== Bos taurus ARF4, ADP-ribosylation factor 4 [Q3SZF2] ==

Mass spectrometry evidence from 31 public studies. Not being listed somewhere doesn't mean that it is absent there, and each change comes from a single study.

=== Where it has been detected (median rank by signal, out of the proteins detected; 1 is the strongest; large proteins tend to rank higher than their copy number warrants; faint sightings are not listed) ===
- granulosa cells: #95 of 4100 (1 study)
- myoblasts: #150 of 4800 (1 study)
- corpus luteum: #130 of 1700 (1 study)
- submandibular gland: #180 of 3100 (1 study)
- endometrial epithelial cells: #170 of 1700 (1 study)
- cumulus cells: #210 of 2100 (1 study)
- milk somatic cells: #180 of 1500 (1 study)
- anterior pituitary: #490 of 3800 (1 study)
- milk (Bos mutus with Bos taurus): #190 of 410 (1 study)
- milk: #160 of 290 (2 studies, 94 to 230)
- blastocyst: #470 of 2200 (2 studies, 150 to 790)
- testis: #680 of 4400 (1 study)
- rumen epithelium: #580 of 3000 (1 study)
- MDBK cells: #700 of 3100 (1 study)
- MDBK cells (Bos taurus with Caprine alphaherpesvirus 1): #740 of 3100 (1 study)
- kidney: #980 of 5200 (1 study)
- embryo: #600 of 1700 (1 study)
- vitreous humor: #520 of 1200 (1 study)
- peripheral blood lymphocytes: #690 of 1900 (1 study)
- sperm: #700 of 1700 (1 study)
- soft palate epithelial cells (Bos taurus with Foot-and-mouth disease virus): #840 of 2400 (1 study)
- arcuate nucleus: #1300 of 4300 (1 study)
- 4-6 cell embryo: #810 of 1600 (1 study)
- cerebral cortex: #850 of 1200 (1 study)
- 8-12 cell embryo: #980 of 1600 (1 study)

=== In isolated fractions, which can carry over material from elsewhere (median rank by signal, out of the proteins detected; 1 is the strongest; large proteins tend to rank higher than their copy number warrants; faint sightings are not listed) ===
- infant formula, extracellular vesicles: #78 of 480 (1 study)
- uterine fluid, extracellular vesicles: #180 of 2100 (1 study)
- milk, extracellular vesicles: #88 of 500 (1 study)
- vitreous humor, extracellular vesicles: #130 of 970 (1 study)
- blood serum, filter-retained particles: #240 of 1100 (1 study)
- lens cortex, insoluble fraction: #260 of 1200 (1 study)
- seminal plasma, extracellular vesicles: #330 of 1800 (1 study)
- BL20 cells, extracellular vesicles (Bos taurus with Theileria annulata): #240 of 810 (1 study)
- fetal bovine serum, small extracellular vesicles: #240 of 800 (1 study)
- rod outer segments, membranes: #720 of 2900 (1 study)
- heart, mitochondria: #1000 of 3500 (1 study)

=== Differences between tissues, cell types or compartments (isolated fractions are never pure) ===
- insoluble fraction of lens cortex fiber cells from bovine lenses | outer cortex region 2 vs inner cortex | 2.2-fold higher (n=4)